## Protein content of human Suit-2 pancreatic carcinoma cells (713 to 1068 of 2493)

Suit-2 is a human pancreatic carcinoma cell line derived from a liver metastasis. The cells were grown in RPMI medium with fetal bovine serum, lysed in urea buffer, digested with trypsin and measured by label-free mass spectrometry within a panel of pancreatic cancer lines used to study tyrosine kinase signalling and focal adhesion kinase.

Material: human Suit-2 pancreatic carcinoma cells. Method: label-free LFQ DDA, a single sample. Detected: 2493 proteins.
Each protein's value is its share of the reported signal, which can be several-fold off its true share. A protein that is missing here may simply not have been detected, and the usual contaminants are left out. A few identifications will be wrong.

rank	symbol	protein id	name	amount (%)
713	TTLL12	Q14166	Tubulin--tyrosine ligase-like protein 12	0.019
714	NIBAN2	Q96TA1	Protein Niban 2	0.019
715	LMO7	Q8WWI1	LIM domain only protein 7	0.019
716	LGALS3	P17931	Galectin-3	0.019
717	NUDT21	O43809	Cleavage and polyadenylation specificity factor subunit 5	0.019
718	DEK	P35659	Protein DEK	0.019
719	PDHA1	P08559	Pyruvate dehydrogenase E1 component subunit alpha, somatic form, mitochondrial	0.019
720	THOP1	P52888	Thimet oligopeptidase	0.019
721	ACTR1A	P61163	Alpha-centractin	0.019
722	AIP	O00170	AH receptor-interacting protein	0.019
723	TAF15	Q92804	TATA-binding protein-associated factor 2N	0.019
724	PRMT5	O14744	Protein arginine N-methyltransferase 5	0.019
725	PON2	Q15165	Serum paraoxonase/arylesterase 2	0.019
726	HARS1	P12081	Histidine--tRNA ligase, cytoplasmic	0.019
727	NOP58	Q9Y2X3	Nucleolar protein 58	0.019
728	NOLC1	Q14978	Nucleolar and coiled-body phosphoprotein 1	0.019
729	AKR1C3	P42330	Aldo-keto reductase family 1 member C3	0.019
730	DDX46	Q7L014	Probable ATP-dependent RNA helicase DDX46	0.019
731	GNB2	P62879	Guanine nucleotide-binding protein G(I)/G(S)/G(T) subunit beta-2	0.019
732	KLC1	Q07866	Kinesin light chain 1	0.019
733	EPHA2	P29317	Ephrin type-A receptor 2	0.018
734	CPT1A	P50416	Carnitine O-palmitoyltransferase 1, liver isoform	0.018
735	RPL37A	P61513	Large ribosomal subunit protein eL43	0.018
736	ABCF2	Q9UG63	ATP-binding cassette sub-family F member 2	0.018
737	RRBP1	Q9P2E9	Ribosome-binding protein 1	0.018
738	IGF2BP3	O00425	Insulin-like growth factor 2 mRNA-binding protein 3	0.018
739	RPS23	P62266	Small ribosomal subunit protein uS12	0.018
740	PSMD3	O43242	26S proteasome non-ATPase regulatory subunit 3	0.018
741	ANXA7	P20073	Annexin A7	0.018
742	SDCBP	O00560	Syntenin-1	0.018
743	TWF1	Q12792	Twinfilin-1	0.018
744	ATP5PB	P24539	ATP synthase peripheral stalk subunit b, mitochondrial	0.018
745	PXN	P49023	Paxillin	0.018
746	EIF5	P55010	Eukaryotic translation initiation factor 5	0.018
747	RCC2	Q9P258	Protein RCC2	0.018
748	BCLAF1	Q9NYF8	Bcl-2-associated transcription factor 1	0.018
749	ALDH3A2	P51648	Aldehyde dehydrogenase family 3 member A2	0.018
750	CYC1	P08574	Cytochrome c1, heme protein, mitochondrial	0.018
751	NUP93	Q8N1F7	Nuclear pore complex protein Nup93	0.018
752	MANF	P55145	Mesencephalic astrocyte-derived neurotrophic factor	0.018
753	RBM25	P49756	RNA-binding protein 25	0.018
754	NAA10	P41227	N-alpha-acetyltransferase 10	0.018
755	CD9	P21926	CD9 antigen	0.018
756	EIF3M	Q7L2H7	Eukaryotic translation initiation factor 3 subunit M	0.018
757	PABPC4	Q13310	Polyadenylate-binding protein 4	0.018
758	JPT2	Q9H910	Jupiter microtubule associated homolog 2	0.018
759	DYNC1I2	Q13409	Cytoplasmic dynein 1 intermediate chain 2	0.018
760	UCHL3	P15374	Ubiquitin carboxyl-terminal hydrolase isozyme L3	0.017
761	NT5E	P21589	5'-nucleotidase	0.017
762	DKC1	O60832	H/ACA ribonucleoprotein complex subunit DKC1	0.017
763	TARDBP	Q13148	TAR DNA-binding protein 43	0.017
764	DDX23	Q9BUQ8	Probable ATP-dependent RNA helicase DDX23	0.017
765	TJP1	Q07157	Tight junction protein 1	0.017
766	DDX42	Q86XP3	ATP-dependent RNA helicase DDX42	0.017
767	NNT	Q13423	NAD(P) transhydrogenase, mitochondrial	0.017
768	ARHGDIB	P52566	Rho GDP-dissociation inhibitor 2	0.017
769	ELOC	Q15369	Elongin-C	0.017
770	DCTN2	Q13561	Dynactin subunit 2	0.017
771	TPM1	P09493	Tropomyosin alpha-1 chain	0.017
772	MCCC2	Q9HCC0	Methylcrotonoyl-CoA carboxylase beta chain, mitochondrial	0.017
773	PSME3	P61289	Proteasome activator complex subunit 3	0.017
774	DNAJA2	O60884	DnaJ homolog subfamily A member 2	0.017
775	FEN1	P39748	Flap endonuclease 1	0.017
776	DBNL	Q9UJU6	Drebrin-like protein	0.017
777	ACOT7	O00154	Cytosolic acyl coenzyme A thioester hydrolase	0.017
778	ARHGAP18	Q8N392	Rho GTPase-activating protein 18	0.017
779	GSS	P48637	Glutathione synthetase	0.017
780	NAP1L4	Q99733	Nucleosome assembly protein 1-like 4	0.017
781	RAB10	P61026	Ras-related protein Rab-10	0.017
782	NES	P48681	Nestin	0.017
783	FAM120A	Q9NZB2	Constitutive coactivator of PPAR-gamma-like protein 1	0.017
784	SF1	Q15637	Splicing factor 1	0.017
785	CTSB	P07858	Cathepsin B	0.017
786	IGFBP4	P22692	Insulin-like growth factor-binding protein 4	0.017
787	BOLA2	Q9H3K6	BolA-like protein 2	0.017
788	EIF3F	O00303	Eukaryotic translation initiation factor 3 subunit F	0.017
789	RAP1B/RAP1BL	P61224	Ras-related protein Rap-1b	0.017
790	PSMB5	P28074	Proteasome subunit beta type-5	0.017
791	EIF3H	O15372	Eukaryotic translation initiation factor 3 subunit H	0.016
792	ADK	P55263	Adenosine kinase	0.016
793	FH	P07954	Fumarate hydratase, mitochondrial	0.016
794	HADH	Q16836	Hydroxyacyl-coenzyme A dehydrogenase, mitochondrial	0.016
795	GSR	P00390	Glutathione reductase, mitochondrial	0.016
796	PFN2	P35080	Profilin-2	0.016
797	TUBB3	Q13509	Tubulin beta-3 chain	0.016
798	DNM1L	O00429	Dynamin-1-like protein	0.016
799	DUT	P33316	Deoxyuridine 5'-triphosphate nucleotidohydrolase, mitochondrial	0.016
800	TOMM70	O94826	Mitochondrial import receptor subunit TOM70	0.016
801	TPD52L2	O43399	Tumor protein D54	0.016
802	H1-5	P16401	Histone H1.5	0.016
803	PSMA2	P25787	Proteasome subunit alpha type-2	0.016
804	PSMD12	O00232	26S proteasome non-ATPase regulatory subunit 12	0.016
805	ATP5PF	P18859	ATP synthase peripheral stalk subunit F6, mitochondrial	0.016
806	ACAA2	P42765	3-ketoacyl-CoA thiolase, mitochondrial	0.016
807	DNAJB11	Q9UBS4	DnaJ homolog subfamily B member 11	0.016
808	FARSA	Q9Y285	Phenylalanine--tRNA ligase alpha subunit	0.016
809	EIF3K	Q9UBQ5	Eukaryotic translation initiation factor 3 subunit K	0.016
810	DDT/DDTL	P30046	D-dopachrome decarboxylase	0.016
811	PAFAH1B2	P68402	Platelet-activating factor acetylhydrolase IB subunit alpha2	0.016
812	TRIP6	Q15654	Thyroid receptor-interacting protein 6	0.016
813	NOP56	O00567	Nucleolar protein 56	0.016
814	SRM	P19623	Spermidine synthase	0.016
815	RANBP2	P49792	E3 SUMO-protein ligase RanBP2	0.016
816	DNAJC7	Q99615	DnaJ homolog subfamily C member 7	0.016
817	COX5A	P20674	Cytochrome c oxidase subunit 5A, mitochondrial	0.016
818	ATP5PD	O75947	ATP synthase peripheral stalk subunit d, mitochondrial	0.015
819	ALDH7A1	P49419	Alpha-aminoadipic semialdehyde dehydrogenase	0.015
820	ACIN1	Q9UKV3	Apoptotic chromatin condensation inducer in the nucleus	0.015
821	MTCH2	Q9Y6C9	Mitochondrial carrier homolog 2	0.015
822	IGFBP7	Q16270	Insulin-like growth factor-binding protein 7	0.015
823	TMED10	P49755	Transmembrane emp24 domain-containing protein 10	0.015
824	ACADVL	P49748	Very long-chain specific acyl-CoA dehydrogenase, mitochondrial	0.015
825	DLAT	P10515	Dihydrolipoyllysine-residue acetyltransferase component of pyruvate dehydrogenase complex, mitochondrial	0.015
826	NSFL1C	Q9UNZ2	NSFL1 cofactor p47	0.015
827	SERPINB1	P30740	Leukocyte elastase inhibitor	0.015
828	RHOG	P84095	Rho-related GTP-binding protein RhoG	0.015
829	TJP2	Q9UDY2	Tight junction protein 2	0.015
830	ATP1B3	P54709	Sodium/potassium-transporting ATPase subunit beta-3	0.015
831	DECR1	Q16698	2,4-dienoyl-CoA reductase [(3E)-enoyl-CoA-producing], mitochondrial	0.015
832	ACAT2	Q9BWD1	Acetyl-CoA acetyltransferase, cytosolic	0.015
833	PSMD6	Q15008	26S proteasome non-ATPase regulatory subunit 6	0.015
834	LMAN1	P49257	Protein ERGIC-53	0.015
835	INF2	Q27J81	Inverted formin-2	0.015
836	SEC31A	O94979	Protein transport protein Sec31A	0.015
837	PPP6R3	Q5H9R7	Serine/threonine-protein phosphatase 6 regulatory subunit 3	0.015
838	AKR1D1	P51857	Aldo-keto reductase family 1 member D1	0.015
839	TXNDC12	O95881	Thioredoxin domain-containing protein 12	0.015
840	ATAD3A	Q9NVI7	ATPase family AAA domain-containing protein 3A	0.015
841	MYO1C	O00159	Unconventional myosin-Ic	0.015
842	HDAC1	Q13547	Histone deacetylase 1	0.015
843	GLG1	Q92896	Golgi apparatus protein 1	0.015
844	DLST	P36957	Dihydrolipoyllysine-residue succinyltransferase component of 2-oxoglutarate dehydrogenase complex, mitochondrial	0.015
845	IDE	P14735	Insulin-degrading enzyme	0.015
846	FBLN1	P23142	Fibulin-1	0.015
847	CHCHD3	Q9NX63	MICOS complex subunit MIC19	0.014
848	GGCT	O75223	Gamma-glutamylcyclotransferase	0.014
849	TXNDC17	Q9BRA2	Thioredoxin domain-containing protein 17	0.014
850	PLS1	Q14651	Plastin-1	0.014
851	HNRNPUL1	Q9BUJ2	Heterogeneous nuclear ribonucleoprotein U-like protein 1	0.014
852	EWSR1	Q01844	RNA-binding protein EWS	0.014
853	GOT1	P17174	Aspartate aminotransferase, cytoplasmic	0.014
854	SKP1	P63208	S-phase kinase-associated protein 1	0.014
855	TOMM34	Q15785	Mitochondrial import receptor subunit TOM34	0.014
856	APRT	P07741	Adenine phosphoribosyltransferase	0.014
857	CD2AP	Q9Y5K6	CD2-associated protein	0.014
858	UBA6	A0AVT1	Ubiquitin-like modifier-activating enzyme 6	0.014
859	SEC61A1	P61619	Protein transport protein Sec61 subunit alpha isoform 1	0.014
860	MYDGF	Q969H8	Myeloid-derived growth factor	0.014
861	VASP	P50552	Vasodilator-stimulated phosphoprotein	0.014
862	SCP2	P22307	Sterol carrier protein 2	0.014
863	SEC23A	Q15436	Protein transport protein Sec23A	0.014
864	ERP29	P30040	Endoplasmic reticulum resident protein 29	0.014
865	LAMP1	P11279	Lysosome-associated membrane glycoprotein 1	0.014
866	GLS	O94925	Glutaminase kidney isoform, mitochondrial	0.014
867	MT-CO2	P00403	Cytochrome c oxidase subunit 2	0.014
868	PPIL1	Q9Y3C6	Peptidyl-prolyl cis-trans isomerase-like 1	0.014
869	PSMB7	Q99436	Proteasome subunit beta type-7	0.014
870	AKAP12	Q02952	A-kinase anchor protein 12	0.014
871	EIF1AX/EIF1AY	P47813	Eukaryotic translation initiation factor 1A, X-chromosomal	0.014
872	CNDP2	Q96KP4	Cytosolic non-specific dipeptidase	0.014
873	TUBA4A	P68366	Tubulin alpha-4A chain	0.014
874	MCM5	P33992	DNA replication licensing factor MCM5	0.014
875	RCC1	P18754	Regulator of chromosome condensation	0.014
876	PRKAR2A	P13861	cAMP-dependent protein kinase type II-alpha regulatory subunit	0.014
877	PICALM	Q13492	Phosphatidylinositol-binding clathrin assembly protein	0.014
878	BLVRA	P53004	Biliverdin reductase A	0.014
879	AP2A1	O95782	AP-2 complex subunit alpha-1	0.014
880	NUDT5	Q9UKK9	ADP-sugar pyrophosphatase	0.014
881	SF3A3	Q12874	Splicing factor 3A subunit 3	0.014
882	TMX1	Q9H3N1	Thioredoxin-related transmembrane protein 1	0.014
883	PDAP1	Q13442	28 kDa heat- and acid-stable phosphoprotein	0.014
884	NDUFAB1	O14561	Acyl carrier protein, mitochondrial	0.014
885	TIMM13	Q9Y5L4	Mitochondrial import inner membrane translocase subunit Tim13	0.014
886	ALDH9A1	P49189	4-trimethylaminobutyraldehyde dehydrogenase	0.014
887	SPAG9	O60271	C-Jun-amino-terminal kinase-interacting protein 4	0.014
888	TSN	Q15631	Translin	0.014
889	MAP2K2	P36507	Dual specificity mitogen-activated protein kinase kinase 2	0.013
890	SNRPA1	P09661	U2 small nuclear ribonucleoprotein A'	0.013
891	MYBBP1A	Q9BQG0	Myb-binding protein 1A	0.013
892	CLINT1	Q14677	Clathrin interactor 1	0.013
893	NDUFS1	P28331	NADH-ubiquinone oxidoreductase 75 kDa subunit, mitochondrial	0.013
894	OPA1	O60313	Dynamin-like GTPase OPA1, mitochondrial	0.013
895	TCOF1	Q13428	Treacle protein	0.013
896	EMD	P50402	Emerin	0.013
897	PCMT1	P22061	Protein-L-isoaspartate(D-aspartate) O-methyltransferase	0.013
898	PGAM5	Q96HS1	Serine/threonine-protein phosphatase PGAM5, mitochondrial	0.013
899	MVP	Q14764	Major vault protein	0.013
900	PDCD6	O75340	Programmed cell death protein 6	0.013
901	OGDH	Q02218	2-oxoglutarate dehydrogenase complex component E1	0.013
902	RAB14	P61106	Ras-related protein Rab-14	0.013
903	ENAH	Q8N8S7	Protein enabled homolog	0.013
904	EIF4A3	P38919	Eukaryotic initiation factor 4A-III	0.013
905	PPA2	Q9H2U2	Inorganic pyrophosphatase 2, mitochondrial	0.013
906	CDC5L	Q99459	Cell division cycle 5-like protein	0.013
907	NUP50	Q9UKX7	Nuclear pore complex protein Nup50	0.013
908	TUBB6	Q9BUF5	Tubulin beta-6 chain	0.013
909	ADAR	P55265	Double-stranded RNA-specific adenosine deaminase	0.013
910	ATP6V1A	P38606	V-type proton ATPase catalytic subunit A	0.013
911	DDOST	P39656	Dolichyl-diphosphooligosaccharide--protein glycosyltransferase 48 kDa subunit	0.013
912	CKAP5	Q14008	Cytoskeleton-associated protein 5	0.013
913	PITRM1	Q5JRX3	Presequence protease, mitochondrial	0.013
914	SNRPD3	P62318	Small nuclear ribonucleoprotein Sm D3	0.013
915	CSNK2A1/CSNK2A3	P68400	Casein kinase II subunit alpha	0.013
916	KPNA4	O00629	Importin subunit alpha-3	0.013
917	HPCAL1	P37235	Hippocalcin-like protein 1	0.013
918	CYCS	P99999	Cytochrome c	0.013
919	UGP2	Q16851	UTP--glucose-1-phosphate uridylyltransferase	0.013
920	TYMS	P04818	Thymidylate synthase	0.013
921	TXLNA	P40222	Alpha-taxilin	0.013
922	EIF1	P41567	Eukaryotic translation initiation factor 1	0.013
923	RBM39	Q14498	RNA-binding protein 39	0.013
924	GLOD4	Q9HC38	Glyoxalase domain-containing protein 4	0.013
925	GDI1	P31150	Rab GDP dissociation inhibitor alpha	0.013
926	HMGN1	P05114	Non-histone chromosomal protein HMG-14	0.013
927	VCAN	P13611	Versican core protein	0.013
928	VPS29	Q9UBQ0	Vacuolar protein sorting-associated protein 29	0.013
929	ADI1	Q9BV57	Acireductone dioxygenase	0.013
930	MRPL12	B4DLN1		0.013
931	NCAPD2	Q15021	Condensin complex subunit 1	0.013
932	DCTN1	Q14203	Dynactin subunit 1	0.013
933	PRRC2C	Q9Y520	Protein PRRC2C	0.013
934	MAPK1	P28482	Mitogen-activated protein kinase 1	0.013
935	S100A16	Q96FQ6	Protein S100-A16	0.013
936	CYB5R3	P00387	NADH-cytochrome b5 reductase 3	0.013
937	U2AF1	Q01081	Splicing factor U2AF 35 kDa subunit	0.013
938	MTDH	Q86UE4	Protein LYRIC	0.013
939	PFDN2	Q9UHV9	Prefoldin subunit 2	0.013
940	SRP14	P37108	Signal recognition particle 14 kDa protein	0.012
941	SMC2	O95347	Structural maintenance of chromosomes protein 2	0.012
942	MAP2K1	Q02750	Dual specificity mitogen-activated protein kinase kinase 1	0.012
943	PRPF6	O94906	Pre-mRNA-processing factor 6	0.012
944	UBA2	Q9UBT2	SUMO-activating enzyme subunit 2	0.012
945	SAMHD1	Q9Y3Z3	Deoxynucleoside triphosphate triphosphohydrolase SAMHD1	0.012
946	UBQLN1	Q9UMX0	Ubiquilin-1	0.012
947	FHL1	Q13642	Four and a half LIM domains protein 1	0.012
948	COX6A1	P12074	Cytochrome c oxidase subunit 6A1, mitochondrial	0.012
949	PYGL	P06737	Glycogen phosphorylase, liver form	0.012
950	PGM1	P36871	Phosphoglucomutase-1	0.012
951	SNRNP40	Q96DI7	U5 small nuclear ribonucleoprotein 40 kDa protein	0.012
952	PAFAH1B1	P43034	Platelet-activating factor acetylhydrolase IB subunit beta	0.012
953	SRSF9	Q13242	Serine/arginine-rich splicing factor 9	0.012
954	MAT2B	Q9NZL9	Methionine adenosyltransferase 2 subunit beta	0.012
955	PFKM	P08237	ATP-dependent 6-phosphofructokinase, muscle type	0.012
956	PPIF	P30405	Peptidyl-prolyl cis-trans isomerase F, mitochondrial	0.012
957	CAVIN1	Q6NZI2	Caveolae-associated protein 1	0.012
958	NDUFA8	P51970	NADH dehydrogenase [ubiquinone] 1 alpha subcomplex subunit 8	0.012
959	UBE2M	P61081	NEDD8-conjugating enzyme Ubc12	0.012
960	PDCD5	O14737	Programmed cell death protein 5	0.012
961	GNE	Q9Y223	Bifunctional UDP-N-acetylglucosamine 2-epimerase/N-acetylmannosamine kinase	0.012
962	RRM1	P23921	Ribonucleoside-diphosphate reductase large subunit	0.012
963	UBE2K	P61086	Ubiquitin-conjugating enzyme E2 K	0.012
964	ZC3HAV1	Q7Z2W4	Zinc finger CCCH-type antiviral protein 1	0.012
965	GEMIN5	Q8TEQ6	Gem-associated protein 5	0.012
966	SGTA	O43765	Small glutamine-rich tetratricopeptide repeat-containing protein alpha	0.012
967	HTRA1	Q92743	Serine protease HTRA1	0.012
968	FAM3C	Q92520	Protein FAM3C	0.012
969	VPS26A	O75436	Vacuolar protein sorting-associated protein 26A	0.012
970	SMARCA5	O60264	SWI/SNF-related matrix-associated actin-dependent regulator of chromatin subfamily A member 5	0.012
971	DTYMK	P23919	Thymidylate kinase	0.012
972	XPNPEP1	Q9NQW7	Xaa-Pro aminopeptidase 1	0.012
973	UBE2I	P63279	SUMO-conjugating enzyme UBC9	0.012
974	SAE1	Q9UBE0	SUMO-activating enzyme subunit 1	0.012
975	ACSL3	O95573	Fatty acid CoA ligase Acsl3	0.012
976	HSPA4L	O95757	Heat shock 70 kDa protein 4L	0.012
977	RPAP3	Q9H6T3	RNA polymerase II-associated protein 3	0.012
978	ITGAV	P06756	Integrin alpha-V	0.012
979	PNPT1	Q8TCS8	Polyribonucleotide nucleotidyltransferase 1, mitochondrial	0.012
980	LYPLA1	O75608	Acyl-protein thioesterase 1	0.012
981	STAT1	P42224	Signal transducer and activator of transcription 1-alpha/beta	0.012
982	ITPRID2	P28290	Protein ITPRID2	0.012
983	BAG3	O95817	BAG family molecular chaperone regulator 3	0.012
984	PHF6	Q8IWS0	PHD finger protein 6	0.012
985	COPE	O14579	Coatomer subunit epsilon	0.012
986	PYCR1	P32322	Pyrroline-5-carboxylate reductase 1, mitochondrial	0.012
987	MARCKSL1	P49006	MARCKS-related protein	0.012
988	ANP32E	Q9BTT0	Acidic leucine-rich nuclear phosphoprotein 32 family member E	0.012
989	PSMD7	P51665	26S proteasome non-ATPase regulatory subunit 7	0.012
990	BRIX1	Q8TDN6	Ribosome biogenesis protein BRX1 homolog	0.011
991	TFG	Q92734	Protein TFG	0.011
992	CARHSP1	Q9Y2V2	Calcium-regulated heat-stable protein 1	0.011
993	CHCHD2/CHCHD2P9	Q9Y6H1	Coiled-coil-helix-coiled-coil-helix domain-containing protein 2	0.011
994	SLC25A6	P12236	ADP/ATP translocase 3	0.011
995	SDF4	Q9BRK5	45 kDa calcium-binding protein	0.011
996	SART1	O43290	U4/U6.U5 tri-snRNP-associated protein 1	0.011
997	PSMB6	P28072	Proteasome subunit beta type-6	0.011
998	LRRC47	Q8N1G4	Leucine-rich repeat-containing protein 47	0.011
999	PSMB3	P49720	Proteasome subunit beta type-3	0.011
1000	FKBP10	Q96AY3	Peptidyl-prolyl cis-trans isomerase FKBP10	0.011
1001	ERP44	Q9BS26	Endoplasmic reticulum resident protein 44	0.011
1002	ZNRD2	O60232	Protein ZNRD2	0.011
1003	ADSS2	P30520	Adenylosuccinate synthetase isozyme 2	0.011
1004	AASDHPPT	Q9NRN7	L-aminoadipate-semialdehyde dehydrogenase-phosphopantetheinyl transferase	0.011
1005	TIMM9	Q9Y5J7	Mitochondrial import inner membrane translocase subunit Tim9	0.011
1006	MSH2	P43246	DNA mismatch repair protein Msh2	0.011
1007	TM9SF3	Q9HD45	Transmembrane 9 superfamily member 3	0.011
1008	PUS7	Q96PZ0	Pseudouridylate synthase 7 homolog	0.011
1009	BLVRB	P30043	Flavin reductase (NADPH)	0.011
1010	TPM2	P07951	Tropomyosin beta chain	0.011
1011	SORD	Q00796	Sorbitol dehydrogenase	0.011
1012	CYRIB	Q9NUQ9	CYFIP-related Rac1 interactor B	0.011
1013	DDAH2	O95865	Putative hydrolase DDAH2	0.011
1014	EDF1	O60869	Endothelial differentiation-related factor 1	0.011
1015	TWF2	Q6IBS0	Twinfilin-2	0.011
1016	MTREX	P42285	Exosome RNA helicase MTR4	0.011
1017	SUCLG1	P53597	Succinate--CoA ligase [ADP/GDP-forming] subunit alpha, mitochondrial	0.011
1018	SAR1A	Q9NR31	Small COPII coat GTPase SAR1A	0.011
1019	PNN	Q9H307	Pinin	0.011
1020	ALDH3A1	P30838	Aldehyde dehydrogenase, dimeric NADP-preferring	0.011
1021	METAP2	P50579	Methionine aminopeptidase 2	0.011
1022	SLC25A1	P53007	Tricarboxylate transport protein, mitochondrial	0.011
1023	MISP	Q8IVT2	Mitotic interactor and substrate of PLK1	0.011
1024	PFKL	P17858	ATP-dependent 6-phosphofructokinase, liver type	0.011
1025	LARP1	Q6PKG0	La-related protein 1	0.011
1026	EIF3J	O75822	Eukaryotic translation initiation factor 3 subunit J	0.011
1027	NMT1	P30419	Glycylpeptide N-tetradecanoyltransferase 1	0.011
1028	CAPN2	P17655	Calpain-2 catalytic subunit	0.011
1029	BCCIP	Q9P287	BRCA2 and CDKN1A-interacting protein	0.011
1030	UBE2C	O00762	Ubiquitin-conjugating enzyme E2 C	0.011
1031	HAT1	O14929	Histone acetyltransferase type B catalytic subunit	0.01
1032	AGR2	O95994	Anterior gradient protein 2 homolog	0.01
1033	SRPRB	Q9Y5M8	Signal recognition particle receptor subunit beta	0.01
1034	SMS	P52788	Spermine synthase	0.01
1035	RRP12	Q5JTH9	RRP12-like protein	0.01
1036	ACTL6A	O96019	Actin-like protein 6A	0.01
1037	VAT1	Q99536	Synaptic vesicle membrane protein VAT-1 homolog	0.01
1038	PCNP	Q8WW12	PEST proteolytic signal-containing nuclear protein	0.01
1039	PGLS	O95336	6-phosphogluconolactonase	0.01
1040	NCBP1	Q09161	Nuclear cap-binding protein subunit 1	0.01
1041	EIF2AK2	P19525	Interferon-induced, double-stranded RNA-activated protein kinase	0.01
1042	NUP205	Q92621	Nuclear pore complex protein Nup205	0.01
1043	UQCRB	P14927	Cytochrome b-c1 complex subunit 7	0.01
1044	CLTB	P09497	Clathrin light chain B	0.01
1045	CPSF6	Q16630	Cleavage and polyadenylation specificity factor subunit 6	0.01
1046	PPM1B	O75688	Protein phosphatase 1B	0.01
1047	PSIP1	O75475	PC4 and SFRS1-interacting protein	0.01
1048	ANLN	Q9NQW6	Anillin	0.01
1049	GCLC	P48506	Glutamate--cysteine ligase catalytic subunit	0.01
1050	UQCRH	P07919	Cytochrome b-c1 complex subunit 6, mitochondrial	0.01
1051	EIF4E	P06730	Eukaryotic translation initiation factor 4E	0.01
1052	CHD4	Q14839	Chromodomain-helicase-DNA-binding protein 4	0.01
1053	VBP1	P61758	Prefoldin subunit 3	0.01
1054	ABCF1	Q8NE71	ATP-binding cassette sub-family F member 1	0.01
1055	SEC13	P55735	Protein SEC13 homolog	0.01
1056	POLD1	P28340	DNA polymerase delta catalytic subunit	0.01
1057	PDLIM7	Q9NR12	PDZ and LIM domain protein 7	0.01
1058	STAM	Q92783	Signal transducing adapter molecule 1	0.01
1059	TCERG1	O14776	Transcription elongation regulator 1	0.01
1060	MYG1	Q9HB07	MYG1 exonuclease	0.01
1061	LETM1	O95202	Mitochondrial proton/calcium exchanger protein	0.0099
1062	STAT3	P40763	Signal transducer and activator of transcription 3	0.0099
1063	SFN	P31947	14-3-3 protein sigma	0.0098
1064	STT3A	P46977	Dolichyl-diphosphooligosaccharide--protein glycosyltransferase subunit STT3A	0.0098
1065	TOP2A	P11388	DNA topoisomerase 2-alpha	0.0097
1066	CLUH	K7EIG1	Clustered mitochondria homolog	0.0097
1067	SON	P18583	Protein SON	0.0097
1068	GRHPR	Q9UBQ7	Glyoxylate reductase/hydroxypyruvate reductase	0.0097